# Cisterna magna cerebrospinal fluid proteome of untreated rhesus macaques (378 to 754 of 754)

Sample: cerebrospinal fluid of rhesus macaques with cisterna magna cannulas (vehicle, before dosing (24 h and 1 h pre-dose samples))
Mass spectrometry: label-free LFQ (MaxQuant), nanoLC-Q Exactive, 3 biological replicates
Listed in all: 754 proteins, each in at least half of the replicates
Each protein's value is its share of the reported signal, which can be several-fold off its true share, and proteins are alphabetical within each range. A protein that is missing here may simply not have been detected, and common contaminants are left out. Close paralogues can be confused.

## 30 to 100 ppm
gene	accession	name
ABCA2	F7EBA3	ATP-binding cassette sub-family A member 2
ADA2	F7GX39	Adenosine deaminase 2
ADAM10	F6V4A7	
ADGRL3	F7HQI7	Adhesion G protein-coupled receptor L3
AMY2A	F7H0E4	
AOC3	F7GP66	Amine oxidase
AP2B1	F6WBY8	AP complex subunit beta
APCS	F7H1V9	Pentraxin family member
ART3	F7H733	NAD(P)(+)--arginine ADP-ribosyltransferase
ASAH1	F6S5C7	Acid ceramidase
AXL	F7E4X5	Tyrosine-protein kinase receptor UFO
B3GALNT1	F6UCJ0	Hexosyltransferase
B4GALT1	F6WPI5	Beta-1,4-galactosyltransferase
BGN	F7ESZ3	Biglycan
BSG	F6Y3S7	Basigin
C12orf53	F6PRP7	PILR alpha associated neural protein
CACNA2D2	F7F5S9	Calcium voltage-gated channel auxiliary subunit alpha2delta 2
CADM2	F6ZPW9	Cell adhesion molecule 2
CALM1	F7EDG8	EF-hand calcium-binding domain-containing protein 11
CALY	F6VEL3	Calcyon neuron specific vesicular protein
CBLN1	F6Z8Z1	Cerebellin 1
CBLN4	F6UDG5	Cerebellin-4
CD109	F7E0W5	CD109 antigen
CD248	F6XNG5	Endosialin
CD99	F6ZS69	CD99 antigen isoform a
CD99L2	F6TXL3	CD99 antigen-like protein 2
CHRDL1	F6W0P3	Chordin like 1
CLEC11A	F6PPU1	C-type lectin domain family 11 member A
CLIC1	F6SML4	
CNTN4	F7GQV2	Contactin 4
CNTNAP4	F6ZUX3	
COL12A1	F6SIX4	Collagen alpha-1(XII) chain
COL6A2	F6XD59	Collagen alpha-2(VI) chain
COLEC12	F6RUR9	Collectin-12
CORO1A	F7EE72	Coronin
COTL1	F7F1L7	Coactosin-like protein
CRISP3	F7FY55	Cysteine rich secretory protein 3
CSPG5	F7BKT3	Chondroitin sulfate proteoglycan 5
CSTB	F7DLR1	Cystatin-B
CTGF	F7BV52	
CTHRC1	F6SV88	Collagen triple helix repeat containing 1
CTSA	F7G1E1	Carboxypeptidase
CTSF	F7HER0	Cathepsin F
CTSL	F6VSF4	Cathepsin L
CTSS	F7B4I9	Cathepsin K
DCC	F6RRI0	Netrin receptor DCC
DDR1	F6Y722	Epithelial discoidin domain-containing receptor 1
DPP7	F7GCQ1	Dipeptidyl peptidase 2
EGK_13764	F7C9F5	Mammalian ependymin-related protein 1
ENO2	F6X1V9	phosphopyruvate hydratase
EPX	F7H275	Eosinophil peroxidase
F10	F7HM21	Coagulation factor X
F13A1	F7D3L5	Coagulation factor XIII A chain
F6SWP6	F6SWP6	
F6SWR6	F6SWR6	
F6W6B2	F6W6B2	Ig-like domain-containing protein
F6XAE6	F6XAE6	
F7DCC0	F7DCC0	
F7DF83	F7DF83	
F7FBV4	F7FBV4	
F7H972	F7H972	
F7HB71	F7HB71	
FABP5	F6YIY5	Fatty acid binding protein 5
FABP7	F6TB55	Fatty acid binding protein 7
FAM20C	F7C042	
FCN3	F7HFD3	Ficolin 3
GAA	F7AD90	Lysosomal alpha-glucosidase
GALNT2	F7B3H7	Polypeptide N-acetylgalactosaminyltransferase
GFRA2	F7E8A0	GDNF family receptor alpha-2
GGH	F7E4X1	folate gamma-glutamyl hydrolase
GPLD1	F7H5Q9	Phosphatidylinositol-glycan-specific phospholipase D
H9H3F2	H9H3F2	
HABP2	F7DAC5	Factor VII-activating protease
HSP90B1	F7EZT6	
HSPA8	F6RLH5	Heat shock cognate 71 kDa protein
HSPE1	F7BG90	10 kDa heat shock protein, mitochondrial
IGF1	F6W003	Insulin-like growth factor 1
ITM2B	F7B0D0	Integral membrane protein 2
KNG1	F6SGB4	Kininogen 1
L1CAM	F7FEW6	
LDHA	F6R1N2	L-lactate dehydrogenase
LGALS3	F7ETJ8	Galectin
LOC711912	F7CPH7	Histone H3
LOC714818	F7GHH1	Histone H2B
LOC716641	F6TDA0	
LOC719748	F6UI16	
LOC720866	F6RL99	
LOC721100	F7F6P1	
LTBP1	F7EB76	Latent-transforming growth factor beta-binding protein 1
LTBP2	F7DH92	Latent-transforming growth factor beta-binding protein 2
MAN2A1	F7EHM7	Alpha-mannosidase
MARCKS	F7EW39	
MASP1	F7HR39	Mannan-binding lectin serine protease 1
MEGF9	F7C0W7	Multiple epidermal growth factor-like domains protein 9
METRNL	F6PVD2	Meteorin-like protein
MFRP	F7G263	
MMRN2	F7H4X6	Multimerin-2
MOG	F7GXZ0	Myelin-oligodendrocyte glycoprotein
MSN	F6RKW0	Moesin
NECTIN1	F7HBK3	Nectin-1
NPDC1	F7DPX1	Neural proliferation, differentiation and control 1
NPTX2	F7H281	Neuronal pentraxin 2
NRN1	F6SIH8	Neuritin
NRP2	F7G9L5	Neuropilin
NTRK2	F6VQT9	Tyrosine-protein kinase receptor
PARK7	F7CMK7	
PCDH1	F7E1W0	Protocadherin 1
PCDH17	F7HEY4	Protocadherin 17
PCDHAC1	F7GRQ8	
PDGFB	F7HKP4	
PDIA3	F6W4X0	Protein disulfide-isomerase
PGAM1	F7GGM3	Phosphoglycerate mutase
PGK1	F6SFZ4	Phosphoglycerate kinase
PLD3	F6W2K4	5'-3' exonuclease PLD3
POMGNT1	F7GR55	Protein O-linked-mannose beta-1,2-N-acetylglucosaminyltransferase
PPIC	F7BC33	Peptidyl-prolyl cis-trans isomerase
PRCP	F7CD15	Lysosomal Pro-X carboxypeptidase
PRDX6	F7F6H0	Peroxiredoxin-6
PRELP	F7FA61	Prolargin
PRKCSH	F7C6C6	Glucosidase 2 subunit beta
PROC	F7HI09	
PROZ	F6SB17	Vitamin K-dependent protein Z
PTPRF	F7H285	Receptor-type tyrosine-protein phosphatase F
PTPRN	F7H047	Protein tyrosine phosphatase receptor type N
PVALB	F7DKF9	Parvalbumin
QPCT	F7GTQ0	Glutaminyl-peptide cyclotransferase
QSOX2	F7AGY8	Sulfhydryl oxidase
ROBO1	F7C6B8	Roundabout guidance receptor 1
RTN4R	F6QG32	Reticulon 4 receptor
RTN4RL2	F7GD14	Reticulon-4 receptor-like 2
S100A6	F7DI51	Protein S100
S100A8	F6QJD8	Protein S100
SEMA6D	F7GY03	Semaphorin-6D
SERPINB1	F7HA34	Serpin family B member 1
SERPINE2	F7HSW0	Glia-derived nexin
SFRP4	Q7YRN1	Secreted frizzled-related protein 4
SGCE	F7G226	Epsilon-sarcoglycan
SLC39A10	F6WDC7	Solute carrier family 39 member 10
SMOC1	F7HPP5	SPARC related modular calcium binding 1
SNED1	F7C1P3	Sushi, nidogen and EGF-like domain-containing protein 1
SOD2	Q8HXP2	Superoxide dismutase [Mn], mitochondrial
SPINT2	F6UFK3	Kunitz-type protease inhibitor 2
TCN2	F7G1U8	Transcobalamin-2
TNR	F6QQZ0	Tenascin-R
TNXB	F6RK27	Tenascin XB
TREM2	F6W5Q0	Triggering receptor expressed on myeloid cells 2
VSTM2B	H9H377	V-set and transmembrane domain-containing protein 2B
WBP2	F7CYM0	WW domain binding protein 2
YWHAB	F6XFG9	14-3-3 protein beta/alpha
YWHAZ	F7EFF6	

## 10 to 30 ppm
symbol	accession	description
ABI3BP	F7HFX2	ABI family member 3 binding protein
ACHE	F7HPE1	
ACVR1B	F7HNS7	
ADAM15	F7ECL0	ADAM metallopeptidase domain 15
ADAM9	F6SG12	ADAM metallopeptidase domain 9
ADAMTS2	F7HGS6	ADAM metallopeptidase with thrombospondin type 1 motif 2
ADAMTS3	F7DSS6	ADAM metallopeptidase with thrombospondin type 1 motif 3
ADGRB1	F7GRY4	Adhesion G protein-coupled receptor B1
AGA	F6T3R7	N(4)-(Beta-N-acetylglucosaminyl)-L-asparaginase
ANXA1	F7D2H1	Annexin
ANXA2	F7H0C7	Annexin
APOA1BP	F7H7C5	
APOM	F7CSV4	Apolipoprotein M
ARMH4	F6UWP6	Armadillo like helical domain containing 4
ATP1B1	F7GY84	Sodium/potassium-transporting ATPase subunit beta
BMP6	F7E4H6	Bone morphotic protein 6
C1QTNF3	F7A6Q7	Complement C1q tumor necrosis factor-related protein 3
C1QTNF4	F6ZLI7	Complement C1q tumor necrosis factor-related protein 4
CA4	F6PNY6	Carbonic anhydrase
CANT1	F6V6A4	
CAP1	F7HMC9	Adenylyl cyclase-associated protein
CAPG	F7HQ21	
CAT	F6PLF0	Catalase
CCL19	Q8HYP7	C-C motif chemokine
CDH11	F7GFF0	Cadherin 11
CDH5	F7DX07	Cadherin 5
CETP	F6WSG1	Cholesteryl ester transfer protein
CHRD	F6QC94	Chordin
CHST15	F6R6M6	
CLIC4	F6PP70	Chloride intracellular channel protein
CNTNAP2	F6QIU9	Contactin associated protein 2
COL11A1	F6Z5V7	Collagen alpha-1(XI) chain isoform A preproprotein
COL15A1	F6PP96	Collagen alpha-1(XV) chain
CPM	F6QYY5	
CPVL	F6WTX1	Carboxypeptidase
CREG1	F7HE16	
CTSH	F6R7P5	Pro-cathepsin H
CYCS	P00002	Cytochrome c
DBI	F6TS20	Acyl-CoA-binding protein
DDAH1	F7HB67	Dimethylarginine dimethylaminohydrolase 1
DLK2	F7G7Y2	Protein delta homolog 2
DPP6	F7HGN6	A-type potassium channel modulatory protein DPP6
EFNA1	F7GEC5	Ephrin-A1
EFNA5	F7GZC7	EPH-related receptor tyrosine kinase ligand 7
EFNB2	F7HHG1	Ephrin-B2
EGFR	P55245	Epidermal growth factor receptor
ENPP5	F6QGM7	
EPHB6	F7GJU4	Ephrin type-B receptor 6
ESAM	F6THA2	Endothelial cell-selective adhesion molecule
F6R7B7	F6R7B7	
F6SLD3	F6SLD3	
F6V4D7	F6V4D7	
F6Y167	F6Y167	
F6YS32	F6YS32	
F7BHR1	F7BHR1	
F7GIV7	F7GIV7	6-phosphogluconate dehydrogenase, decarboxylating
F7H8I0	F7H8I0	
F7H9M3	F7H9M3	
F7HF51	F7HF51	
F7HU19	F7HU19	Immunoglobulin kappa variable 4-1
F9	F7G6J5	Coagulation factor IX
FRRS1L	F6V2P5	Ferric chelate reductase 1 like
FSCN1	F7EX32	Fascin
FSTL5	F7FG71	Follistatin-related protein 5
FUCA2	F7GUP1	Alpha-L-fucosidase
GALNS	F7DJ55	N-acetylgalactosamine-6-sulfatase
GALNT1	F6YR98	Polypeptide N-acetylgalactosaminyltransferase
GANAB	F7FGD1	Neutral alpha-glucosidase AB
GAP43	F7FEE8	Neuromodulin
GDF11	F7H0W8	Growth/differentiation factor 11
GDI1	F7FLQ1	Rab GDP dissociation inhibitor
GNS	F7HBI0	
GOLIM4	H9H468	Golgi integral membrane protein 4
GPC1	F6VPW9	
GRIA4	F7AGS3	Glutamate receptor
H9H512	H9H512	
HEG1	F6RHD4	Protein HEG homolog 1
HIST1H1B	F7BRW5	
HNRNPA2B1	F6QE81	Heterogeneous nuclear ribonucleoproteins A2/B1
HS6ST3	F6TT40	Heparan-sulfate 6-O-sulfotransferase
HSPA13	F7GMR0	Heat shock 70 kDa protein 13
HYOU1	F6XVJ3	
ICAM1	F6TPB6	
ICOSLG	F7BC56	ICOS ligand
IGSF1	F6WUI7	Immunoglobulin superfamily member 1
IL1RII	Q8HXR9	Interleukin-1 receptor type 2
ITGBL1	F7HFS4	Integrin beta-like protein 1
ITLN1	F7AB32	Intelectin 1
KAZALD1	F6UH21	
KIT	F6V858	Mast/stem cell growth factor receptor
LAMA4	F6PZI2	Laminin subunit alpha-4
LAMB2	F7GZQ3	
LBP	F6T094	Lipopolysaccharide-binding protein
LCN2	H9H4D4	Lipocalin 2
LGMN	F6S082	Legumain
LOC714529	F7HT72	
LOC720828	F6QDW4	Transaldolase
LOC721053	H9H521	
LOC722466	F7AW94	Elongation factor 1-alpha
LOX	F7HIF3	
LOXL1	F6Q5T0	protein-lysine 6-oxidase
LPA	P14417	Apolipoprotein(a)
LRRN1	F6R6D9	Leucine rich repeat neuronal 1
LTF	F7BYZ5	Lactotransferrin
MAG	F6WAA5	
MAN1C1	F6SE05	alpha-1,2-Mannosidase
MAN2B2	F7GM36	Alpha-mannosidase
MANBA	F6S0B9	Beta-mannosidase
MANSC1	F6YFU6	
MASP2	F6SW75	Mannan-binding lectin serine protease 2
MERTK	F6T7N0	Tyrosine-protein kinase Mer
MYH9	F7B7D7	Myosin-9
NAGA	F7GVW2	Alpha-galactosidase
NOTUM	F6ZKQ5	
NPEPPS	F6TM63	Aminopeptidase
NTNG1	F7GYH3	Netrin G1
OXT	F7AXI7	Oxytocin-neurophysin 1
PCDH10	F7FHP2	Protocadherin 10
PCDH7	F7HN08	Protocadherin 7
PCDH8	F7HA59	Protocadherin-8
PCDH9	F6WDU0	Protocadherin 9
PCSK9	A8T666	Proprotein convertase subtilisin/kexin type 9
PDGFA	F7ERH7	Platelet-derived growth factor subunit A
PDGFRB	F7BTH1	Tyrosine-protein kinase receptor
PGM1	F7G9Y1	Phosphoglucomutase 1
PLA2G7	F6SQA6	Platelet-activating factor acetylhydrolase
PNOC	F6QTL3	Prepronociceptin
PODXL2	F7HLV3	Podocalyxin like 2
POMC	F7GBI0	
POSTN	F7DL99	Periostin
PPIB	F7HFK5	Peptidyl-prolyl cis-trans isomerase
PPT1	F7HMC7	Palmitoyl-protein thioesterase 1
PRDX1	F7HLH7	
PRDX2	F6U5B4	
PRL	P55151	Prolactin
PROCR	F7F7R4	
PRRT2	F6YBL7	Proline rich transmembrane protein 2
PRSS23	Q1WK23	Serine protease 23
RECK	F6Z6L8	Reversion-inducing cysteine-rich protein with Kazal motifs
RFNG	F6Q7P4	O-fucosylpeptide 3-beta-N-acetylglucosaminyltransferase
RGMB	F7CBY1	Repulsive guidance molecule BMP co-receptor b
RNH1	F7CA88	
S100A9	F7F8G8	Protein S100
SCN2B	F7H316	
SCUBE2	F7HK13	Signal peptide, CUB domain and EGF like domain containing 2
SHBG	F6Z7P7	Sex hormone-binding globulin
SLC38A10	F6VLD1	Solute carrier family 38 member 10
SLC3A2	F6W932	Amino acid transporter heavy chain SLC3A2
SLC43A3	F6QX81	Solute carrier family 43 member 3
SORT1	F6VLF7	Sortilin
SPON2	F7HNH1	Spondin 2
TAGLN	F6WXC6	Transgelin
TFRC	F6UX47	Transferrin receptor protein 1
THBS1	F6WIY2	Thrombospondin-1
TMEM59L	F6R206	Transmembrane protein 59 like
TNC	F7ECK5	Tenascin
TPI1	P15426	Triosephosphate isomerase
TUBA1B	F7HU50	Tubulin alpha chain
TYRO3	F6T717	Tyrosine-protein kinase receptor TYRO3
VWF	F6WF14	von Willebrand factor
WDR1	F6QX90	
WDR83OS	F7BW43	Alpha-mannosidase
XXYLT1	F6XJL0	Xyloside xylosyltransferase 1
YWHAG	F6XLR8	14-3-3 protein gamma

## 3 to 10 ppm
gene_name	accession	protein
ACYP2	F6UFR3	
ADM	F7G2P0	
AKR1A1	G7MGP9	Aldo-keto reductase family 1 member A1
ALOX15	F7EPQ4	Arachidonate 15-lipoxygenase
ANXA5	F7HM69	Annexin
ARSA	F7GAI3	Arylsulfatase A
B4GALNT1	F6R9K4	Beta-1,4 N-acetylgalactosaminyltransferase
CA11	F6XJ15	Carbonic anhydrase-related protein 11
CALCA	F6UQC1	
CAMP	Q9GLV5	Cathelicidin antimicrobial peptide
CASC4	F7H3W8	
CDH8	F7A8W3	Cadherin 8
COL14A1	F7HQD9	Collagen alpha-1(XIV) chain
CRP	F7DHQ1	Pentraxin family member
CSPG4	F7GL19	Chondroitin sulfate proteoglycan 4
DLD	F7HRR6	Dihydrolipoyl dehydrogenase
EDN3	F7FQJ7	Endothelin-3
EGFLAM	F7GZ30	Pikachurin
EGK_05918	F7GJV0	Pituitary adenylate cyclase-activating polypeptide
EGK_11083	F7DU04	Uncharacterized protein
ELANE	F6YCH7	Elastase, neutrophil expressed
EMILIN2	F6UKQ5	EMILIN-2
ENPP6	F7AIZ5	Glycerophosphocholine cholinephosphodiesterase ENPP6
F6S1W0	F6S1W0	Protocadherin gamma-C5
F6U213	F6U213	
F7CU31	F7CU31	
FLNA	F6YST5	Filamin A
FUCA1	F6Z3H3	Tissue alpha-L-fucosidase
GLA	F7BGG3	Alpha-galactosidase
GPI	F6TLQ6	Glucose-6-phosphate isomerase
HNRNPA1	F7HRD5	Heteroous nuclear ribonucleoprotein A1
IGF2R	F6RDI1	Cation-independent mannose-6-phosphate receptor
KIAA0319	F6T9R2	KIAA0319
LINGO1	F7GJ28	Leucine rich repeat and Ig domain containing 1
LIPA	F7EC56	Lipase
LOC702041	F6SMV6	
LOC702601	F7HBU3	
LRP11	F6WYJ6	Low-density lipoprotein receptor-related protein 11
LTBP3	F7E7D5	Latent transforming growth factor beta binding protein 3
Mamu-DRA	Q30631	Mamu class II histocompatibility antigen, DR alpha chain
MPO	F7BAA9	Myeloperoxidase
MRC2	F6U941	C-type mannose receptor 2
MST1	F7GT49	
NPVF	F7HPN3	Pro-FMRFamide-related neuropeptide VF
NPY	Q9XSW6	Pro-neuropeptide Y
PFN2	F7EGP4	Profilin
PLA2G15	F6QQ29	Lysosomal phospholipase A and acyltransferase
PLEKHB1	F6S7G1	Pleckstrin homology domain containing B1
PLOD1	F7GUS3	Procollagen-lysine,2-oxoglutarate 5-dioxygenase 1
RAC2	F7GY91	
RAN	F7H2M4	
S100A11	F7GN53	Protein S100
SCN3B	F6YMP0	
SERPINB10	F6TWT7	Serpin B10
SH3BGRL	F7G304	SH3 domain-binding glutamic acid-rich-like protein
SIL1	F6TRS8	
SORL1	F6TWM3	
SPP2	F7GVY9	Secreted phosphoprotein 24
SRGN	F6Z655	
TAFA2	F6PPL1	TAFA chemokine like family member 2
TAGLN2	F6RKI4	Transgelin
TXNDC17	F7GVK7	

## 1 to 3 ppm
gene	protein_id	protein
SST	F6TGD4	Somatostatin